**Proteins captured by anti-HA endoplasmic reticulum immunoprecipitation from human HEK293T cells, ER-tagged versus control-tagged (rows 1–180 of 722)**

Human HEK293T cells expressed the ER membrane protein EMC3 fused to mScarlet and either a triple HA tag (ER tag) or a triple MYC tag (control tag). After homogenization and differential centrifugation, intact ER was pulled down with anti-HA magnetic beads. EMC3 is a core subunit of the ER membrane protein complex, so the HA-tagged version anchors the tag on the cytosolic face of the ER. Comparing the two pull-downs separates proteins that come down with ER from those that stick to the beads nonspecifically.

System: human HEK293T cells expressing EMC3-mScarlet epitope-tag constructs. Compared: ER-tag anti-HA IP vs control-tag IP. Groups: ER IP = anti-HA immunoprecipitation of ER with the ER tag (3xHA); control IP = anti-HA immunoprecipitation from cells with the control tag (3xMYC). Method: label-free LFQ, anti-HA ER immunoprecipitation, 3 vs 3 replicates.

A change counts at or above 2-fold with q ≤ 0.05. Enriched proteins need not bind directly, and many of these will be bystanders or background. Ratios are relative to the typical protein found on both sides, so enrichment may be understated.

Of 1846 proteins tested, 722 were enriched.

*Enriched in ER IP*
- Transport and Golgi organization protein 1 homolog (MIA3): 2400x, 3/3 agree, q=7e-08
- Long-chain fatty acid transport protein 4 (SLC27A4): 1400x, 3/3 agree, q=3e-07
- Torsin-1A-interacting protein 2 (TOR1AIP2): 630x, 3/3 agree, q=7e-08
- Protein disulfide-isomerase TMX3 (TMX3): 580x, 3/3 agree, q=7e-08
- Fibronectin type-III domain-containing protein 3A (FNDC3A): 580x, 3/3 agree, q=7e-07
- Endoplasmic reticulum transmembrane helix translocase (ATP13A1): 480x, 3/3 agree, q=3e-07
- Stromal interaction molecule 1 (STIM1): 470x, 3/3 agree, q=7e-08
- Prolyl 4-hydroxylase subunit alpha-2 (P4HA2): 440x, 3/3 agree, q=3e-07
- Laminin subunit gamma-1 (LAMC1): 390x, 3/3 agree, q=9e-08
- Putative lipid scramblase CLPTM1 (CLPTM1): 350x, 3/3 agree, q=2e-07
- Dehydrogenase/reductase SDR family member 7B (DHRS7B): 340x, 3/3 agree, q=2e-07
- 2-hydroxyacyl-CoA lyase 1 (HACL1): 320x, 3/3 agree, q=7e-08
- Aspartyl/asparaginyl beta-hydroxylase (ASPH): 310x, 3/3 agree, q=1e-07
- Sarcolemmal membrane-associated protein (SLMAP): 260x, 3/3 agree, q=2e-06
- Erlin-1 (ERLIN1): 250x, 3/3 agree, q=7e-08
- Calmegin (CLGN): 250x, 3/3 agree, q=1e-06
- Prolyl 3-hydroxylase 1 (P3H1): 240x, 3/3 agree, q=1e-06
- ELMO domain-containing protein 2 (ELMOD2): 240x, 3/3 agree, q=3e-07
- Protein O-glucosyltransferase 3 (POGLUT3): 230x, 3/3 agree, q=1e-07
- Motile sperm domain-containing protein 2 (MOSPD2): 220x, 3/3 agree, q=9e-08
- Laminin subunit beta-1 (LAMB1): 210x, 3/3 agree, q=8e-07
- Fatty acyl-CoA reductase 1 (FAR1): 210x, 3/3 agree, q=2e-07
- Lysophospholipase D GDPD1 (GDPD1): 210x, 3/3 agree, q=3e-07
- NBAS subunit of NRZ tethering complex (NBAS): 190x, 3/3 agree, q=6e-07
- Dolichyl-diphosphooligosaccharide--protein glycosyltransferase subunit STT3B (STT3B): 180x, 3/3 agree, q=7e-08
- Protein O-mannosyl-transferase TMTC3 (TMTC3): 180x, 3/3 agree, q=1e-07
- UBX domain-containing protein 4 (UBXN4): 180x, 3/3 agree, q=9e-08
- Procollagen-lysine,2-oxoglutarate 5-dioxygenase 2 (PLOD2): 180x, 3/3 agree, q=1e-06
- BOS complex subunit NCLN (NCLN): 170x, 3/3 agree, q=1e-07
- Peptidyl-prolyl cis-trans isomerase FKBP8 (FKBP8): 170x, 3/3 agree, q=7e-08
- Dolichol-phosphate mannosyltransferase subunit 1 (DPM1): 160x, 3/3 agree, q=7e-08
- Chloride channel CLIC-like protein 1 (CLCC1): 150x, 3/3 agree, q=8e-07
- Collagen alpha-1(VI) chain (COL6A1): 150x, 3/3 agree, q=3e-06
- Kinectin (KTN1): 140x, 3/3 agree, q=4e-07
- Cartilage-associated protein (CRTAP): 130x, 3/3 agree, q=1e-06
- Mannosyl-oligosaccharide glucosidase (MOGS): 130x, 3/3 agree, q=8e-07
- ATP-binding cassette sub-family D member 3 (ABCD3): 130x, 3/3 agree, q=7e-06
- Oxysterol-binding protein-related protein 8 (OSBPL8): 130x, 3/3 agree, q=2e-06
- Transducin beta-like protein 2 (TBL2): 130x, 3/3 agree, q=2e-07
- PAT complex subunit CCDC47 (CCDC47): 130x, 3/3 agree, q=7e-08
- Enoyl-CoA delta isomerase 2 (ECI2): 120x, 3/3 agree, q=7e-07
- Tyrosine-protein phosphatase non-receptor type 1 (PTPN1): 120x, 3/3 agree, q=4e-07
- Extended synaptotagmin-2 (ESYT2): 120x, 3/3 agree, q=3e-07
- UDP-glucose:glycoprotein glucosyltransferase 1 (UGGT1): 120x, 3/3 agree, q=4e-06
- Delta(24)-sterol reductase (DHCR24): 110x, 3/3 agree, q=1e-05
- Dolichyl-diphosphooligosaccharide--protein glycosyltransferase subunit MAGT1 (MAGT1): 110x, 3/3 agree, q=3e-06
- Aldehyde dehydrogenase family 3 member A2 (ALDH3A2): 110x, 3/3 agree, q=7e-08
- Sterol O-acyltransferase 1 (SOAT1): 110x, 3/3 agree, q=2e-05
- Peptidyl-prolyl cis-trans isomerase FKBP7 (FKBP7): 110x, 3/3 agree, q=9e-07
- Endoplasmic reticulum metallopeptidase 1 (ERMP1): 100x, 3/3 agree, q=2e-07
- ERO1-like protein alpha (ERO1A): 100x, 3/3 agree, q=7e-08
- Vesicle transport protein SEC20 (BNIP1): 100x, 3/3 agree, q=2e-06
- Atlastin-3 (ATL3): 93x, 3/3 agree, q=8e-06
- ADP-dependent glucokinase (ADPGK): 89x, 3/3 agree, q=0.0001
- Lipid droplet-regulating VLDL assembly factor AUP1 (AUP1): 84x, 3/3 agree, q=1e-07
- Zinc transporter SLC39A7 (SLC39A7): 81x, 3/3 agree, q=1e-07
- Translocation protein SEC62 (SEC62): 80x, 3/3 agree, q=9e-08
- Signal recognition particle receptor subunit alpha (SRPRA): 79x, 3/3 agree, q=2e-06
- Acyl-CoA (8-3)-desaturase (FADS1): 78x, 3/3 agree, q=7e-07
- Catalase (CAT): 74x, 3/3 agree, q=6e-06
- Procollagen galactosyltransferase 1 (COLGALT1): 72x, 3/3 agree, q=8e-08
- Alkyldihydroxyacetonephosphate synthase, peroxisomal (AGPS): 71x, 3/3 agree, q=7e-08
- 3-ketoacyl-CoA thiolase, peroxisomal (ACAA1): 70x, 3/3 agree, q=6e-07
- Atlastin-2 (ATL2): 69x, 3/3 agree, q=6e-07
- 3-beta-hydroxysteroid-Delta(8),Delta(7)-isomerase (EBP): 68x, 3/3 agree, q=7e-08
- Guanine nucleotide-exchange factor SEC12 (PREB): 67x, 3/3 agree, q=3e-07
- Heat shock 70 kDa protein 13 (HSPA13): 66x, 3/3 agree, q=9e-07
- 2-hydroxyacyl-CoA lyase 2 (ILVBL): 62x, 3/3 agree, q=7e-08
- Vitamin K-dependent gamma-carboxylase (GGCX): 59x, 3/3 agree, q=2e-05
- Dolichyl-phosphate beta-glucosyltransferase (ALG5): 59x, 3/3 agree, q=4e-07
- Alpha-galactosidase A (GLA): 59x, 3/3 agree, q=3e-06
- E3 ubiquitin-protein ligase RNF5 (RNF5): 57x, 3/3 agree, q=3e-07
- Protein transport protein Sec61 subunit alpha isoform 1 (SEC61A1): 57x, 3/3 agree, q=2e-06
- Peroxiredoxin-4 (PRDX4): 56x, 3/3 agree, q=8e-08
- CAAX prenyl protease 1 homolog (ZMPSTE24): 55x, 3/3 agree, q=7e-08
- Calcium load-activated calcium channel (TMCO1): 53x, 3/3 agree, q=3e-05
- Thioredoxin-related transmembrane protein 2 (TMX2): 53x, 3/3 agree, q=7e-07
- Peptidyl-prolyl cis-trans isomerase FKBP10 (FKBP10): 53x, 3/3 agree, q=6e-07
- Cytoskeleton-associated protein 4 (CKAP4): 53x, 3/3 agree, q=1e-07
- Peroxiredoxin-like 2A (PRXL2A): 50x, 3/3 agree, q=2e-06
- Signal peptidase complex subunit 2 (SPCS2): 48x, 3/3 agree, q=7e-08
- Cytochrome b-c1 complex subunit 2, mitochondrial (UQCRC2): 48x, 3/3 agree, q=1e-05
- Cytochrome P450 20A1 (CYP20A1): 48x, 3/3 agree, q=2e-07
- Multiple inositol polyphosphate phosphatase 1 (MINPP1): 48x, 3/3 agree, q=3e-05
- DnaJ homolog subfamily C member 1 (DNAJC1): 48x, 3/3 agree, q=8e-06
- Epoxide hydrolase 1 (EPHX1): 48x, 3/3 agree, q=1e-07
- Translocation protein SEC63 homolog (SEC63): 47x, 3/3 agree, q=7e-08
- Heat shock protein 75 kDa, mitochondrial (TRAP1): 46x, 3/3 agree, q=3e-05
- Serine palmitoyltransferase 1 (SPTLC1): 43x, 3/3 agree, q=6e-07
- Malate dehydrogenase, mitochondrial (MDH2): 42x, 3/3 agree, q=8e-06

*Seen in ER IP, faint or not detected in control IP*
- NPC intracellular cholesterol transporter 1 (NPC1): 3/3 replicates
- Inhibitor of nuclear factor kappa-B kinase-interacting protein (IKBIP): 3/3 replicates
- Transmembrane protein 41B (TMEM41B): 3/3 replicates
- Protein odr-4 homolog (ODR4): 3/3 replicates
- Vacuolar ATPase assembly protein VMA12 (VMA12): 3/3 replicates
- 3-ketodihydrosphingosine reductase (KDSR): 3/3 replicates
- Ceramide synthase 2 (CERS2): 3/3 replicates
- Dolichol-phosphate mannosyltransferase subunit 3 (DPM3): 3/3 replicates
- Peroxisomal membrane protein PEX14 (PEX14): 3/3 replicates
- Protein sel-1 homolog 1 (SEL1L): 3/3 replicates
- Ubiquitin-conjugating enzyme E2 G2 (UBE2G2): 3/3 replicates
- Phosphatidylserine synthase 2 (PTDSS2): 3/3 replicates
- GPI-anchor transamidase component PIGT (PIGT): 3/3 replicates
- 1-acyl-sn-glycerol-3-phosphate acyltransferase alpha (AGPAT1): 3/3 replicates
- Transmembrane and ubiquitin-like domain-containing protein 1 (TMUB1): 3/3 replicates
- Endoplasmic reticulum junction formation protein lunapark (LNPK): 3/3 replicates
- GEL complex subunit OPTI (RAB5IF): 3/3 replicates
- CDGSH iron-sulfur domain-containing protein 1 (CISD1): 3/3 replicates
- B-cell receptor-associated protein 29 (BCAP29): 3/3 replicates
- Dolichyl-diphosphooligosaccharide--protein glycosyltransferase subunit DAD1 (DAD1): 3/3 replicates
- Peroxisomal biogenesis factor 3 (PEX3): 3/3 replicates
- E3 ubiquitin-protein ligase RNF185 (RNF185): 3/3 replicates
- Ufm1-specific protease 2 (UFSP2): 3/3 replicates
- Thiol S-methyltransferase TMT1A (TMT1A): 3/3 replicates
- Translocating chain-associated membrane protein 1 (TRAM1): 3/3 replicates
- E3 ubiquitin-protein ligase AMFR (AMFR): 3/3 replicates
- Vitamin K epoxide reductase complex subunit 1-like protein 1 (VKORC1L1): 3/3 replicates
- Coiled-coil domain-containing protein 167 (CCDC167): 3/3 replicates
- Protein disulfide isomerase CRELD2 (CRELD2): 3/3 replicates
- Sideroflexin-1 (SFXN1): 3/3 replicates
- Trimeric intracellular cation channel type B (TMEM38B): 3/3 replicates
- Serum paraoxonase/arylesterase 2 (PON2): 3/3 replicates
- ATP synthase peripheral stalk subunit b, mitochondrial (ATP5PB): 3/3 replicates
- Phosphatidate cytidylyltransferase 2 (CDS2): 3/3 replicates
- Choline/ethanolaminephosphotransferase 1 (CEPT1): 3/3 replicates
- Lysophosphatidylcholine acyltransferase 2 (LPCAT2): 3/3 replicates
- Protein C-mannosyl-transferase DPY19L1 (DPY19L1): 3/3 replicates
- UPF0669 protein C6orf120 (C6orf120): 3/3 replicates
- Transmembrane protein 41A (TMEM41A): 3/3 replicates
- Citrate synthase, mitochondrial (CS): 3/3 replicates
- Sigma non-opioid intracellular receptor 1 (SIGMAR1): 3/3 replicates
- Matrix-remodeling-associated protein 7 (MXRA7): 3/3 replicates
- Transmembrane protein 245 (TMEM245): 3/3 replicates
- Selenoprotein S (SELENOS): 3/3 replicates
- V-type proton ATPase subunit F (ATP6V1F): 3/3 replicates
- Cytochrome c oxidase subunit 5A, mitochondrial (COX5A): 3/3 replicates
- Wolframin (WFS1): 3/3 replicates
- Transmembrane protein 161A (TMEM161A): 3/3 replicates
- Monoacylglycerol lipase ABHD6 (ABHD6): 3/3 replicates
- Endoplasmic reticulum lectin 1 (ERLEC1): 3/3 replicates
- Outer mitochondrial transmembrane helix translocase (ATAD1): 3/3 replicates
- BRI3-binding protein (BRI3BP): 3/3 replicates
- Squalene synthase (FDFT1): 3/3 replicates
- Stromal interaction molecule 2 (STIM2): 3/3 replicates
- Sphingosine-1-phosphate phosphatase 1 (SGPP1): 3/3 replicates
- Membrane-associated tyrosine- and threonine-specific cdc2-inhibitory kinase (PKMYT1): 3/3 replicates
- 2-oxoglutarate and iron-dependent oxygenase domain-containing protein 3 (OGFOD3): 3/3 replicates
- Acyl-CoA:lysophosphatidylglycerol acyltransferase 1 (LPGAT1): 3/3 replicates
- Protein FAM8A1 (FAM8A1): 3/3 replicates
- Glycerol-3-phosphate acyltransferase 4 (GPAT4): 3/3 replicates
- Transmembrane and ubiquitin-like domain-containing protein 2 (TMUB2): 3/3 replicates
- Vacuolar ATPase assembly protein VMA22 (VMA22): 3/3 replicates
- Tripeptidyl-peptidase 1 (TPP1): 3/3 replicates
- Uncharacterized protein FAM241A (FAM241A): 3/3 replicates
- Mannose-P-dolichol utilization defect 1 protein (MPDU1): 3/3 replicates
- Protein disulfide isomerase CRELD1 (CRELD1): 3/3 replicates
- GDP-Man:Man(3)GlcNAc(2)-PP-Dol alpha-1,2-mannosyltransferase (ALG11): 3/3 replicates
- Non-selective voltage-gated ion channel VDAC3 (VDAC3): 3/3 replicates
- PDZ domain-containing protein 8 (PDZD8): 3/3 replicates
- Beta-1,4-glucuronyltransferase 1 (B4GAT1): 3/3 replicates
- Enoyl-CoA hydratase, mitochondrial (ECHS1): 3/3 replicates
- Neutral cholesterol ester hydrolase 1 (NCEH1): 3/3 replicates
- Endonuclease domain-containing 1 protein (ENDOD1): 3/3 replicates
- ATP synthase peripheral stalk subunit d, mitochondrial (ATP5PD): 3/3 replicates
- E3 ubiquitin-protein ligase RNF170 (RNF170): 3/3 replicates
- 3-keto-steroid reductase/17-beta-hydroxysteroid dehydrogenase 7 (HSD17B7): 3/3 replicates
- Acyl-CoA-binding domain-containing protein 5 (ACBD5): 3/3 replicates
- RRM domain-containing protein (M0QYT0): 3/3 replicates
- Peroxisomal membrane protein 11B (PEX11B): 3/3 replicates
- Acyl-coenzyme A thioesterase 8 (ACOT8): 3/3 replicates
- Plasma alpha-L-fucosidase (FUCA2): 3/3 replicates
- ER membrane protein complex subunit 10 (EMC10): 3/3 replicates
- Anoctamin-10 (ANO10): 3/3 replicates
- Signal peptidase complex catalytic subunit SEC11C (SEC11C): 3/3 replicates
- TM2 domain-containing protein 3 (TM2D3): 3/3 replicates
- Cathepsin B (CTSB): 3/3 replicates
- Lysosomal acid glucosylceramidase (GBA1): 3/3 replicates
- SRA stem-loop-interacting RNA-binding protein, mitochondrial (SLIRP): 3/3 replicates
- Very-long-chain (3R)-3-hydroxyacyl-CoA dehydratase 2 (HACD2): 3/3 replicates
- Ceroid-lipofuscinosis neuronal protein 6 (CLN6): 3/3 replicates

Strongly enriched proteins include ER membrane and lumenal proteins and ER-associated factors: collagen-modifying hydroxylases (P4HA2, P3H1, PLOD2), the oligosaccharyltransferase subunit STT3B, ER-associated degradation components (SEL1L, UBE2G2, UBXN4, RNF5) and lipid-synthesis enzymes (KDSR, CERS2). Some mitochondrial proteins such as HSPA9 and ATP5F1A also come down with the ER, consistent with organelle contacts or carry-over in a crude organellar preparation.